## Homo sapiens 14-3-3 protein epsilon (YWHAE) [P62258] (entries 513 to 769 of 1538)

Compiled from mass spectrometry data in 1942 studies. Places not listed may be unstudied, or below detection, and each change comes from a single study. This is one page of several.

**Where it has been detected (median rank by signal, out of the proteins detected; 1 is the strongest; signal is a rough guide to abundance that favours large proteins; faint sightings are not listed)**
- lens | no. 50 of 880 (2 studies, 47 to 53)
- MCF10A cells | no. 99 of 3400 (11 studies, middle half 42 to 120)
- anus | no. 86 of 2600 (1 study)
- H4 cells | no. 120 of 5100 (1 study)
- colorectal adenoma | no. 120 of 5200 (2 studies, 83 to 160)
- HFF-1 cells (Homo sapiens with Monkeypox virus) | no. 94 of 3000 (1 study)
- choroid plexus organoids | no. 140 of 6300 (1 study)
- QBI-293 cells | no. 140 of 7000 (1 study)
- LS1034 cells | no. 150 of 7900 (1 study)
- DU145 cells | no. 140 of 6200 (2 studies, 8 to 260)
- luminal progenitor cells | no. 130 of 5800 (1 study)
- Huh1 cells | no. 130 of 5900 (2 studies, 120 to 140)
- MelJuSo cells | no. 120 of 5000 (2 studies, 110 to 140)
- HBEC3-KT cells | no. 120 of 4600 (1 study)
- trophoblast stem cells | no. 120 of 5200 (2 studies, 65 to 180)
- mammary epithelial and breast cancer cell lines | no. 110 of 4300 (1 study)
- adrenal medulla | no. 85 of 2400 (1 study)
- ovarian clear cell carcinoma cells | no. 140 of 6100 (1 study)
- cultured breast cell line | no. 140 of 6900 (1 study)
- AML cells | no. 130 of 6000 (3 studies, 64 to 210)
- osteosarcoma cells | no. 150 of 7100 (1 study)
- mesenchymal stem cells | no. 120 of 4800 (4 studies, 66 to 190)
- craniopharyngioma | no. 100 of 3600 (1 study)
- A549 cells (Homo sapiens with Human adenovirus C serotype 5) | no. 130 of 5600 (1 study)
- HSMM-C3 cells | no. 110 of 4100 (1 study)
- 3D intestinal model (Homo sapiens with Entamoeba histolytica) | no. 62 of 1200 (1 study)
- esophagus | no. 93 of 2800 (6 studies, 54 to 180)
- thymus | no. 98 of 3100 (1 study)
- bone marrow stromal stem cells | no. 110 of 3700 (1 study)
- GAMG cells | no. 150 of 7000 (2 studies, 47 to 250)
- gingival fibroblasts (Homo sapiens with Human alphaherpesvirus 1) | no. 130 of 5200 (1 study)
- dermal microvascular endothelial cells | no. 150 of 6700 (2 studies, 74 to 220)
- DKFZ-BT40 cells | no. 140 of 5600 (1 study)
- mitral valve | no. 98 of 3000 (1 study)
- amnion | no. 83 of 2100 (1 study)
- A2780 cells | no. 140 of 6100 (4 studies, 78 to 320)
- exocrine pancreas | no. 140 of 5800 (2 studies, 64 to 210)
- aortic endothelial cells | no. 140 of 6100 (2 studies, 39 to 240)
- dermal interstitial fluid | no. 65 of 1300 (1 study)
- esophageal epithelium | no. 91 of 2500 (1 study)
- HK-2 cells | no. 120 of 4600 (2 studies, 57 to 190)
- NCM460 cells | no. 67 of 1300 (1 study)
- air-liquid interface bronchial epithelial cultures (Homo sapiens with Rhinovirus C) | no. 80 of 1900 (1 study)
- cardiac endothelial cells | no. 170 of 8400 (1 study)
- myocardium | no. 98 of 2800 (1 study)
- Kasumi-1 cells | no. 120 of 4500 (3 studies, 46 to 130)
- RH36 cells | no. 120 of 4300 (1 study)
- UMRC-2 cells | no. 91 of 2400 (1 study)
- nasal mucosa | no. 92 of 2400 (2 studies, 74 to 110)
- bronchial epithelial cells (Homo sapiens with Severe acute respiratory syndrome-related coronavirus) | no. 140 of 5400 (1 study)
- pancreas | no. 110 of 3600 (6 studies, 72 to 190)
- OKF6/TERT1 cells | no. 120 of 4100 (1 study)
- neuroepithelial stem cells | no. 110 of 3200 (1 study)
- iPS cells | no. 110 of 3400 (5 studies, 96 to 160)
- AML blasts | no. 140 of 5800 (2 studies, 130 to 160)
- HFF-1 cells (Homo sapiens with Human betaherpesvirus 5) | no. 140 of 5100 (1 study)
- ALL-SIL cells | no. 110 of 3300 (1 study)
- RC-K8 cells | no. 170 of 7800 (1 study)
- SU.86.86 cells | no. 170 of 7900 (1 study)
- visceral adipose tissue | no. 91 of 2300 (3 studies, 87 to 110)
- infected red blood cells (Plasmodium falciparum with Homo sapiens) | no. 84 of 1900 (1 study)
- skin-derived mast cells | no. 120 of 4100 (1 study)
- H292 cells | no. 79 of 1700 (1 study)
- HFFF2 cells (Homo sapiens with Human betaherpesvirus 5) | no. 160 of 6800 (1 study)
- dorsal subventricular zone | no. 54 of 770 (1 study)
- red blood cells | no. 43 of 490 (9 studies, middle half 37 to 120)
- lung | no. 110 of 3200 (10 studies, middle half 95 to 150)
- HT-29 cells | no. 170 of 7100 (6 studies, 22 to 1200)
- iPSC-derived neural stem cells (Homo sapiens with Zika virus) | no. 76 of 1500 (1 study)
- mural thrombus | no. 82 of 1700 (1 study)
- H1975 cells | no. 110 of 3000 (1 study)
- trophectoderm stem cells | no. 110 of 3000 (1 study)
- PANC-1 cells | no. 120 of 3800 (10 studies, middle half 46 to 150)
- right atrium | no. 140 of 5200 (2 studies, 140 to 150)
- adipocytes | no. 120 of 3700 (2 studies, 62 to 180)
- MSTO-211H spheroids | no. 38 of 360 (1 study)
- MD55A3 cells | no. 180 of 7700 (1 study)
- differentiated SH-SY5Y cells | no. 73 of 1300 (1 study)
- bronchial epithelial cells (Homo sapiens with Severe acute respiratory syndrome coronavirus 2) | no. 150 of 5400 (1 study)
- cerebellar white matter | no. 60 of 890 (1 study)
- epithelium overlying fibroblastic foci | no. 100 of 2500 (1 study)
- OCI cells | no. 110 of 2900 (1 study)
- organotypic epidermis | no. 160 of 6700 (1 study)
- CHME3 cells | no. 120 of 3800 (1 study)
- endometrial stromal cells | no. 72 of 1300 (1 study)
- head and neck squamous cell carcinoma tumor | no. 190 of 9200 (1 study)
- iPSC-derived microglia | no. 140 of 4800 (4 studies, 37 to 300)
- THP-1 cells | no. 140 of 4400 (19 studies, middle half 81 to 250)
- striatum | no. 59 of 840 (1 study)
- semen | no. 72 of 1300 (2 studies, 58 to 87)
- skin fibroblasts | no. 130 of 3900 (10 studies, middle half 65 to 230)
- placenta | no. 82 of 1600 (3 studies, 20 to 83)
- glioblastoma tumor | no. 120 of 3100 (1 study)
- brain microvascular endothelial cells | no. 150 of 4900 (5 studies, 100 to 150)
- spinal cord | no. 60 of 820 (1 study)
- endothelial colony forming cells | no. 190 of 8300 (1 study)
- THP-1 macrophages (Homo sapiens with Vaccinia virus) | no. 180 of 7200 (1 study)
- colorectal tumor | no. 130 of 4000 (5 studies, 48 to 270)
- decidua | no. 92 of 1900 (1 study)
- astrocytes (Homo sapiens with Severe acute respiratory syndrome coronavirus 2) | no. 160 of 5600 (1 study)
- HepG2 cells | no. 160 of 5800 (21 studies, middle half 78 to 250)
- monocytes | no. 110 of 2900 (4 studies, 79 to 170)
- podocytes | no. 110 of 2700 (2 studies, 68 to 150)
- peripheral blood AML blasts | no. 160 of 5500 (1 study)
- monocyte-derived macrophages | no. 130 of 3400 (11 studies, middle half 84 to 160)
- osteoblasts | no. 180 of 7100 (1 study)
- AGS cells | no. 160 of 5300 (3 studies, 150 to 180)
- peripheral blood leukocytes | no. 140 of 4100 (1 study)
- UPMD2 cells | no. 120 of 3200 (1 study)
- pancreatic tumor stroma | no. 95 of 1900 (1 study)
- SW1990 cells | no. 180 of 7000 (1 study)
- coronary artery endothelial cells | no. 140 of 3900 (4 studies, 15 to 170)
- colon submucosa/wall | no. 120 of 3000 (1 study)
- SW1463 cells | no. 200 of 8600 (1 study)
- kidney | no. 110 of 2700 (10 studies, middle half 84 to 210)
- diffuse intrinsic pontine glioma cells | no. 110 of 2600 (1 study)
- exocrine pancreas parenchyma | no. 110 of 2500 (1 study)
- pancreatic stellate cells | no. 110 of 2600 (2 studies, 42 to 180)
- left ventricle | no. 160 of 5000 (5 studies, 130 to 300)
- LNCaP-abl cells | no. 96 of 1900 (1 study)
- PL45 cells | no. 110 of 2500 (1 study)
- HL-60 cells | no. 150 of 4600 (6 studies, 79 to 360)
- giant cell tumor of bone cells | no. 190 of 7000 (1 study)
- skeletal muscle fibers | no. 100 of 2200 (7 studies, 62 to 140)
- lymph node perfusate | no. 87 of 1500 (1 study)
- WI-38 cells | no. 120 of 2500 (1 study)
- synovial membrane | no. 200 of 7000 (1 study)
- lung tumor | no. 160 of 4700 (5 studies, 90 to 300)
- vertebra | no. 180 of 5700 (1 study)
- LN-229 cells | no. 100 of 2000 (2 studies, 48 to 160)
- Caki-1 cells | no. 110 of 2200 (3 studies, 79 to 200)
- MDA-MB-415 cells | no. 150 of 4000 (1 study)
- brain parenchyma | no. 56 of 570 (1 study)
- SK-MEL-28 cells | no. 200 of 7000 (2 studies, 150 to 240)
- right ventricle myocardium | no. 120 of 2600 (1 study)
- left atrium | no. 170 of 5300 (1 study)
- bronchial epithelial cells | no. 140 of 3700 (3 studies, 140 to 190)
- HFFF2 cells | no. 200 of 6700 (1 study)
- T cells | no. 150 of 3700 (7 studies, 42 to 1100)
- left ventricle myocardium | no. 120 of 2700 (3 studies, 100 to 150)
- PSN1 cells | no. 230 of 8900 (1 study)
- prostate | no. 120 of 2500 (5 studies, 21 to 230)
- RKO cells | no. 180 of 5200 (9 studies, middle half 56 to 420)
- brain capillary | no. 48 of 390 (1 study)
- PANC-1 and stellate cell co-culture | no. 110 of 2200 (1 study)
- C-33 A cells | no. 90 of 1400 (1 study)
- astrocytes | no. 150 of 4000 (3 studies, 84 to 210)
- ReN-derived astrocytes | no. 120 of 2300 (1 study)
- myoblasts | no. 130 of 2700 (2 studies, 77 to 180)
- alveoli | no. 92 of 1400 (1 study)
- meninges | no. 130 of 2800 (2 studies, 68 to 190)
- synovial fibroblasts | no. 120 of 2200 (3 studies, 85 to 120)
- brain endothelial cells | no. 230 of 8500 (1 study)
- nasal secretions | no. 93 of 1400 (1 study)
- BT40 cells | no. 170 of 4600 (1 study)
- WM-266-4 cells | no. 120 of 2500 (1 study)
- blood platelets | no. 110 of 1900 (3 studies, 60 to 240)
- activated CD4+ T cells | no. 150 of 3400 (1 study)
- SF188 cells | no. 130 of 2800 (1 study)
- urothelial tumor cells | no. 160 of 3700 (1 study)
- epidermal keratinocytes | no. 140 of 2900 (3 studies, 46 to 690)
- bladder cancer cell lines | no. 180 of 4900 (1 study)
- Huh7 cells (Homo sapiens with Severe acute respiratory syndrome coronavirus 2) | no. 200 of 5900 (2 studies, 120 to 280)
- Calu-3 cells | no. 220 of 7400 (2 studies, 120 to 330)
- NCI-H23 cells | no. 190 of 5400 (2 studies, 130 to 250)
- SUM159PT cells | no. 190 of 5600 (6 studies, 100 to 570)
- H460 cells | no. 180 of 4800 (2 studies)
- epidermis | no. 110 of 1900 (5 studies, 92 to 320)
- intestine | no. 130 of 2400 (2 studies, 110 to 150)
- lung adenocarcinoma cells | no. 200 of 5600 (3 studies, 110 to 350)
- sperm | no. 130 of 2600 (9 studies, middle half 120 to 240)
- Patu-T cells | no. 140 of 2800 (1 study)
- neutrophils | no. 150 of 3100 (4 studies, 80 to 240)
- medial ganglionic eminence | no. 74 of 760 (1 study)
- iPSC-derived astrocytes | no. 220 of 6800 (4 studies, 120 to 1400)
- acute myeloid leukemia cells | no. 180 of 4300 (1 study)
- BT12 cells | no. 130 of 2400 (1 study)
- ocular surface | no. 110 of 1600 (1 study)
- BE(2)-C cells | no. 200 of 5400 (2 studies, 25 to 380)
- low-density neutrophils | no. 160 of 3200 (1 study)
- astrocytes (Homo sapiens with Human immunodeficiency virus 1 with Severe acute respiratory syndrome coronavirus 2) | no. 210 of 5600 (1 study)
- hepatocyte spheroids | no. 160 of 3200 (3 studies, 59 to 170)
- blood | no. 85 of 950 (3 studies, 73 to 650)
- lateral ganglionic eminence | no. 77 of 770 (1 study)
- tear fluid | no. 130 of 2100 (8 studies, middle half 83 to 140)
- UPMM2 cells | no. 150 of 3000 (1 study)
- C-28/I2 cells | no. 180 of 3800 (1 study)
- liver endothelial cells | no. 260 of 8400 (1 study)
- hCMEC/D3 cells | no. 210 of 5500 (2 studies, 88 to 340)
- stratum corneum | no. 170 of 3500 (1 study)
- heart left ventricle | no. 160 of 3100 (5 studies, 140 to 340)
- lung endothelial cells | no. 270 of 8500 (1 study)
- interventricular septum | no. 220 of 5400 (1 study)
- pelvis | no. 220 of 5400 (1 study)
- 786-O cells | no. 120 of 1600 (3 studies, 62 to 250)
- H1944 cells | no. 150 of 2700 (1 study)
- skull | no. 190 of 4200 (2 studies, 130 to 260)
- motor cortex | no. 160 of 3000 (1 study)
- iPSC-derived cardioids | no. 200 of 4600 (1 study)
- CD8+ T cells | no. 140 of 2400 (4 studies, 30 to 220)
- induced regulatory T cells | no. 180 of 3500 (1 study)
- naive B cells | no. 170 of 3300 (2 studies, 150 to 190)
- JHOC-5 cells | no. 250 of 6900 (2 studies, 74 to 420)
- HEK293T cells (Homo sapiens with Human immunodeficiency virus 2) | no. 86 of 820 (1 study)
- intracellular in epithelial cells (Pseudomonas aeruginosa with Homo sapiens) | no. 200 of 4200 (1 study)
- SNU-C5 cells (Homo sapiens with Escherichia coli) | no. 290 of 9100 (1 study)
- maternal-fetal contact region | no. 100 of 1200 (1 study)
- seminal vesicle | no. 130 of 1800 (1 study)
- MDA-MB-231-LM2 cells | no. 230 of 5600 (1 study)
- CD4+ T cells | no. 160 of 2700 (5 studies, 130 to 940)
- 1BR3-hTERT cells | no. 260 of 7400 (1 study)
- bone marrow mesenchymal stem cells | no. 190 of 4000 (3 studies, 91 to 220)
- SNU-C5 cells | no. 270 of 8000 (1 study)
- monocyte-derived dendritic cells | no. 140 of 2100 (1 study)
- prostate cancer cells | no. 210 of 4500 (4 studies, 15 to 310)
- liver | no. 210 of 4700 (21 studies, middle half 170 to 380)
- SK-OV-3 cells | no. 190 of 3900 (5 studies, 51 to 440)
- muscle-tendon tissue | no. 170 of 3000 (1 study)
- kidney endothelial cells | no. 290 of 8500 (1 study)
- Huh7 cells (Homo sapiens with MERS coronavirus) | no. 260 of 6900 (1 study)
- ovarian carcinoma | no. 210 of 4400 (1 study)
- aortic valve | no. 190 of 3800 (1 study)
- IMR-90 cells | no. 270 of 7500 (1 study)
- THP-1 cells (Homo sapiens with Mycobacterium marinum) | no. 170 of 3100 (1 study)
- lung alveoli | no. 130 of 1700 (1 study)
- skin dermal-epidermal junction | no. 96 of 920 (1 study)
- chronic lymphocytic leukemia cells | no. 200 of 3800 (3 studies, 100 to 280)
- blood outgrowth endothelial cells | no. 290 of 8300 (1 study)
- lymph node | no. 140 of 2000 (1 study)
- type 2 skeletal muscle fibers | no. 140 of 1900 (1 study)
- menstrual blood-derived mesenchymal stem cells | no. 110 of 1300 (1 study)
- glioblastoma stem cells | no. 170 of 2900 (2 studies, 98 to 250)
- umbilical cord blood | no. 150 of 2200 (1 study)
- melanoma tumor | no. 170 of 2700 (1 study)
- oral squamous cell carcinoma tissue | no. 130 of 1700 (1 study)
- bronchoalveolar lavage fluid | no. 140 of 1800 (5 studies, 82 to 640)
- proximal tubular epithelial cells | no. 260 of 6400 (1 study)
- monocytes (Homo sapiens with Zika virus) | no. 180 of 2800 (1 study)
- type 1 skeletal muscle fibers | no. 140 of 1900 (1 study)
- buccal epithelial cells | no. 70 of 440 (1 study)
- fibroblastic foci | no. 150 of 2000 (2 studies, 120 to 170)
- hepatocytes | no. 200 of 3500 (7 studies, 66 to 290)
- seminal plasma | no. 72 of 460 (2 studies, 58 to 85)
- cerebral arteries | no. 69 of 430 (1 study)
- skin tumor | no. 200 of 3500 (2 studies, 42 to 360)
- tumor | no. 270 of 6200 (1 study)
- memory T cells | no. 250 of 5500 (1 study)
- chorionic villus | no. 88 of 680 (1 study)
- heart | no. 180 of 2800 (5 studies, 100 to 320)
- low-grade serous ovarian carcinoma cell lines | no. 250 of 5500 (1 study)
- internal thoracic artery endothelial cells | no. 190 of 3000 (1 study)
- cardiac fibroblasts | no. 190 of 3200 (2 studies, 100 to 280)
- myoblasts (Homo sapiens with Zika virus) | no. 200 of 3300 (1 study)
- Hs68 cells | no. 120 of 1200 (1 study)
- skeletal muscle myotubes | no. 200 of 3400 (2 studies, 130 to 280)
- HD-MB03 cells | no. 230 of 4300 (2 studies, 36 to 420)
- spleen | no. 200 of 3200 (1 study)